## I79_025448, 26S proteasome non-ATPase regulatory subunit 13 in Cricetulus griseus [G3IND2]

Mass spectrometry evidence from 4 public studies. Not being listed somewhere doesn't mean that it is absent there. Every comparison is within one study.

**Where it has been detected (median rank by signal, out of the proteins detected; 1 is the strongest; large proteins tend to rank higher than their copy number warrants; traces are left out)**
CHO-K1 cells | #420 of 4400 (3 studies, 420 to 810)
CHO-K1GS cells | #1000 of 4700 (1 study)

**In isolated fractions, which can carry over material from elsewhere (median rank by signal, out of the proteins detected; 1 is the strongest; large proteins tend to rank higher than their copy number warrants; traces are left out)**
CHO cells, subcellular fractions pooled | #1200 of 4600 (1 study)